Title: Mus musculus Baz1b Tyrosine-protein kinase BAZ1B (entries 1 to 188 of 377)

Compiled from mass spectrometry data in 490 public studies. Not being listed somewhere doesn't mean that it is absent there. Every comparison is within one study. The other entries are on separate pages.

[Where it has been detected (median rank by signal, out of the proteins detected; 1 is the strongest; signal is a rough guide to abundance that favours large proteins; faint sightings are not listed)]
• MH22a cells: rank 49 of 6300 (1 study)
• lymph node T cells: rank 120 of 7000 (1 study)
• NSC-34 cells: rank 160 of 6300 (1 study)
• Paneth cells: rank 140 of 4600 (1 study)
• Paneth cells (Mus musculus with Salmonella enterica): rank 140 of 4600 (1 study)
• embryo head: rank 220 of 7400 (1 study)
• B16-F10 cells: rank 220 of 7400 (1 study)
• colon epithelium (Mus musculus with Citrobacter rodentium): rank 250 of 6300 (1 study)
• activated CD4+ T cells: rank 210 of 4600 (2 studies, 210 to 220)
• T cells: rank 250 of 6100 (3 studies, 95 to 1100)
• N9 microglia: rank 320 of 6300 (1 study)
• mIMCD-3 cells: rank 280 of 4700 (1 study)
• cortical projection neurons: rank 160 of 1400 (1 study)
• spermatogonia: rank 330 of 5900 (2 studies, 130 to 520)
• spermatocytes: rank 360 of 7000 (1 study)
• B cells: rank 340 of 6000 (3 studies, 160 to 420)
• blood progenitor cells: rank 410 of 8300 (1 study)
• B16 cells: rank 350 of 5600 (1 study)
• Th2 cells: rank 400 of 7200 (2 studies, 260 to 540)
• ML-1 cells: rank 400 of 7000 (1 study)
• naive CD8+ T cells: rank 360 of 4700 (2 studies, 180 to 540)
• spinal cord stem cell cultures: rank 370 of 4900 (1 study)
• spleen B cells: rank 420 of 5900 (2 studies, 400 to 440)
• LLC cells: rank 440 of 5500 (1 study)
• inhibitory forebrain neurons: rank 370 of 3800 (1 study)
• MutuDC cells: rank 490 of 6400 (1 study)
• bone marrow pro/pre-B cells: rank 400 of 4200 (1 study)
• induced regulatory T cells: rank 390 of 3800 (1 study)
• lung tumor: rank 470 of 5000 (2 studies, 280 to 670)
• fibroblasts: rank 540 of 6400 (2 studies, 440 to 640)
• muscle satellite cells: rank 370 of 2700 (1 study)
• thymus: rank 680 of 7900 (2 studies, 450 to 920)
• cortical neurons (Mus musculus with West Nile virus): rank 550 of 4800 (1 study)
• peritoneal mast cells: rank 550 of 4700 (1 study)
• MIN6 cells: rank 600 of 5600 (2 studies, 290 to 910)
• anterior presomitic mesoderm: rank 700 of 7500 (1 study)
• naive CD4+ T cells: rank 490 of 3500 (4 studies, 120 to 820)
• preMegE bone marrow progenitors: rank 540 of 4200 (1 study)
• head: rank 640 of 5800 (1 study)
• dendritic cells: rank 200 of 560 (1 study)
• activated B cells: rank 760 of 7800 (2 studies, 590 to 920)
• AML cells: rank 660 of 5600 (1 study)
• E0771 cells: rank 680 of 6000 (1 study)
• preCFU-E bone marrow progenitors: rank 600 of 4400 (1 study)
• Neuro-2a cells: rank 770 of 6900 (3 studies, 710 to 1000)
• MEF cells: rank 660 of 5100 (1 study)
• CD4+ T cells: rank 720 of 6100 (9 studies, middle half 590 to 960)
• T-cell blasts: rank 610 of 4100 (1 study)
• cytotoxic T cells: rank 780 of 6600 (5 studies, 540 to 850)
• Hoxb8-FL cells: rank 500 of 2600 (1 study)
• Y1 cells: rank 590 of 3400 (1 study)
• Ba/F3 cells: rank 730 of 4900 (3 studies, 720 to 990)
• somites: rank 920 of 7500 (1 study)
• embryo: rank 810 of 5700 (1 study)
• CD8+ T cells: rank 880 of 6600 (13 studies, middle half 640 to 1200)
• pluripotent stem cells: rank 920 of 7000 (1 study)
• posterior presomitic mesoderm: rank 950 of 7400 (1 study)
• lineage-negative bone marrow cells: rank 700 of 4000 (1 study)
• cortical astrocytes: rank 900 of 6500 (1 study)
• LM3 cells: rank 850 of 5800 (1 study)
• hepatoma cells: rank 1100 of 8600 (1 study)
• CLU177 cells: rank 740 of 4100 (1 study)
• spinal cord neural stem cells: rank 860 of 5400 (1 study)
• mast cells: rank 960 of 6600 (1 study)
• bone marrow monocytes: rank 780 of 4100 (1 study)
• Pfa1 cells: rank 780 of 4100 (1 study)
• Th17 cells: rank 830 of 4600 (2 studies, 140 to 1500)
• blood basophils: rank 740 of 3700 (1 study)
• cortical neurons: rank 910 of 5500 (5 studies, 420 to 1500)
• colon epithelial cells: rank 940 of 5800 (4 studies, 430 to 2400)
• glomerular endothelial cells: rank 790 of 4000 (1 study)
• leukemia stem cells: rank 980 of 6100 (2 studies, 730 to 1200)
• activated T cells: rank 600 of 2300 (1 study)
• IMG microglial cells: rank 1100 of 7700 (2 studies, 1100 to 1200)
• bone marrow: rank 860 of 4400 (4 studies, 160 to 1900)
• peritoneal exudate cells: rank 890 of 4700 (1 study)
• forebrain: rank 1100 of 7600 (1 study)
• bone marrow neutrophils: rank 820 of 4000 (3 studies, 510 to 1000)
• bone marrow inflammatory monocytes: rank 1100 of 6700 (1 study)
• spleen: rank 1200 of 7500 (9 studies, middle half 1000 to 1800)
• embryonic stem cells: rank 960 of 5000 (20 studies, middle half 700 to 1300)
• mesangial cells: rank 810 of 3500 (1 study)
• glomeruli: rank 1400 of 9700 (1 study)
• primary neurons: rank 1400 of 9200 (1 study)
• hematopoietic progenitor cells: rank 1200 of 6600 (1 study)
• fetal liver HSPCs: rank 920 of 3800 (1 study)
• GT1-7 cells: rank 980 of 4200 (1 study)
• microglia: rank 1200 of 6000 (9 studies, middle half 890 to 1400)
• primary myoblasts: rank 1100 of 5000 (2 studies, 640 to 1500)
• intestinal crypts: rank 940 of 3800 (2 studies, 820 to 1100)
• forebrain excitatory neurons: rank 1100 of 4700 (1 study)
• preosteoclasts: rank 1200 of 5600 (1 study)
• NIH-3T3 cells: rank 1200 of 4900 (7 studies, 640 to 1300)
• cardiac outflow tract: rank 1300 of 6200 (1 study)
• lung neutrophils: rank 1100 of 4000 (2 studies, 820 to 1300)
• Hoxb8 progenitor cells: rank 1200 of 4800 (1 study)
• spinal cord macrophages: rank 1600 of 8400 (1 study)
• embryonic fibroblasts: rank 1200 of 5000 (21 studies, middle half 850 to 1400)
• dentate gyrus granule cell layer: rank 1100 of 3700 (1 study)
• J774A.1 cells: rank 1400 of 5900 (1 study)
• immortalized macrophages: rank 1300 of 4900 (1 study)
• tail tendon: rank 880 of 2300 (1 study)
• gastruloids: rank 1300 of 5000 (1 study)
• lung adenocarcinoma cells: rank 1400 of 5500 (1 study)
• LSK hematopoietic stem and progenitor cells: rank 720 of 1500 (1 study)
• kidney glomerulus: rank 1800 of 8800 (1 study)
• podocytes: rank 1400 of 5500 (2 studies, 1000 to 1800)
• RAW264.7 cells: rank 1400 of 5300 (3 studies, 1000 to 1900)
• C2C12 cells: rank 1500 of 6100 (2 studies, 1100 to 1900)
• CT26 cells: rank 880 of 2100 (1 study)
• neuroblastoma tumor: rank 1700 of 8200 (2 studies, 1000 to 2500)
• pelvis: rank 1500 of 6100 (1 study)
• forearm bone: rank 1600 of 6400 (1 study)
• liver sinusoidal endothelial cells: rank 1600 of 6500 (1 study)
• muscle stem cells: rank 1500 of 5900 (2 studies, 1300 to 1700)
• femur: rank 1600 of 6200 (1 study)
• AML12 cells: rank 1300 of 4100 (3 studies, 1200 to 1600)
• macrophages: rank 1500 of 5500 (2 studies, 1200 to 1800)
• lung tumor-derived cells: rank 860 of 1800 (1 study)
• neural retina: rank 1600 of 6200 (2 studies, 1100 to 2100)
• marginal zone B cells: rank 1400 of 4900 (1 study)
• splenic marginal zone B cells: rank 1400 of 4900 (1 study)
• liver endothelial cells: rank 1300 of 4100 (1 study)
• natural killer cells: rank 1400 of 4600 (2 studies, 900 to 1900)
• neocortex: rank 1500 of 5100 (1 study)
• intestinal organoids: rank 1400 of 4600 (3 studies, 1000 to 1600)
• calvaria: rank 1400 of 4600 (1 study)
• cerebral microvessels: rank 1000 of 2300 (1 study)
• diaphragm: rank 1700 of 6100 (1 study)
• pancreatic epithelial cells: rank 1600 of 5400 (1 study)
• pre-B cells: rank 1200 of 3000 (2 studies, 520 to 1800)
• activated splenocytes: rank 1600 of 5000 (1 study)
• cortical GFP-negative cells: rank 1400 of 3900 (2 studies, 940 to 1800)
• blood myeloid cells: rank 1700 of 6000 (1 study)
• intestine: rank 2000 of 7600 (3 studies, 1000 to 3100)
• gastric epithelial cells: rank 1500 of 4400 (1 study)
• colon (Mus musculus with Citrobacter rodentium): rank 1600 of 4700 (1 study)
• dorsal root ganglion macrophages: rank 980 of 1900 (1 study)
• round spermatids: rank 1800 of 6100 (2 studies)
• retina: rank 1500 of 4500 (10 studies, middle half 1100 to 1800)
• dorsal root ganglion: rank 2000 of 7900 (3 studies, 1400 to 2300)
• BMA3.1A7 cells: rank 1700 of 5500 (1 study)
• tenocytes: rank 1900 of 6200 (1 study)
• blastocyst: rank 1700 of 5100 (2 studies, 1500 to 1900)
• splenic CD4+ T cells: rank 990 of 1700 (1 study)
• bEnd.3 cells: rank 1800 of 5300 (2 studies, 1100 to 2500)
• γδT17 cells: rank 1900 of 6100 (1 study)
• Hepa 1-6 cells: rank 2200 of 7800 (1 study)
• brown adipose tissue: rank 1900 of 6000 (5 studies, 1800 to 3600)
• 3T3-L1 adipocytes: rank 1400 of 3000 (1 study)
• brain endothelial cells: rank 1800 of 4900 (4 studies, 610 to 2200)
• bone marrow-derived macrophages: rank 2000 of 6100 (9 studies, middle half 1100 to 2300)
• ileum: rank 2000 of 6100 (1 study)
• paw skin: rank 2200 of 6900 (2 studies, 1000 to 3300)
• osteoclasts: rank 1500 of 3400 (1 study)
• retinal progenitor cells: rank 1800 of 4700 (1 study)
• pancreatic islets: rank 2200 of 7200 (4 studies, 2100 to 3300)
• Hoxb8-derived neutrophils: rank 1700 of 3900 (1 study)
• mammary tumor cells: rank 1400 of 2700 (1 study)
• pancreatic cancer cells: rank 2300 of 7100 (1 study)
• C2C12 myotubes: rank 2000 of 5400 (2 studies)
• bone marrow-derived dendritic cells (Mus musculus with Murine coronavirus): rank 1400 of 2600 (1 study)
• Pfa1 embryonic fibroblasts: rank 1200 of 1900 (1 study)
• cardiomyocytes: rank 2100 of 5800 (2 studies, 1700 to 2500)
• splenic red pulp macrophages: rank 2200 of 6400 (1 study)
• liver-recruited macrophages: rank 1900 of 4600 (1 study)
• synovial fluid cells: rank 1500 of 3100 (1 study)
• colon crypt stem cells: rank 1100 of 1600 (1 study)
• hepatocytes: rank 2300 of 7100 (2 studies, 1800 to 2900)
• gonadal white adipocytes: rank 2400 of 7600 (1 study)
• EpH4 cells: rank 1200 of 1800 (1 study)
• RAW264.7 cells (Mus musculus with Streptococcus suis): rank 1500 of 2800 (1 study)
• CGR8 cells: rank 2200 of 6000 (1 study)
• astrocytes: rank 2300 of 6800 (2 studies, 610 to 4000)
• cortical thymic epithelial cells: rank 1500 of 2900 (1 study)
• olfactory bulb: rank 2100 of 5200 (2 studies, 580 to 3500)
• immortalized bone marrow-derived macrophages: rank 1900 of 4300 (4 studies, 850 to 2200)
• glomerulus: rank 2100 of 5100 (4 studies, 1500 to 2900)
• cortical cultures (Mus musculus with Human alphaherpesvirus 1): rank 1800 of 4100 (1 study)
• jejunum: rank 2500 of 7600 (2 studies, 1900 to 3100)
• nucleus pulposus: rank 1900 of 4300 (1 study)
• intestinal epithelial cells: rank 2500 of 7300 (1 study)
• small intestine epithelium: rank 1900 of 4200 (2 studies, 1500 to 2400)
• distal colon: rank 2300 of 6000 (1 study)
• neural stem cells: rank 1900 of 4000 (3 studies, 810 to 3500)
• peritoneal macrophages: rank 2500 of 6800 (1 study)
• brain: rank 2500 of 6800 (16 studies, middle half 1800 to 3400)
• skin fibroblasts: rank 2200 of 5400 (1 study)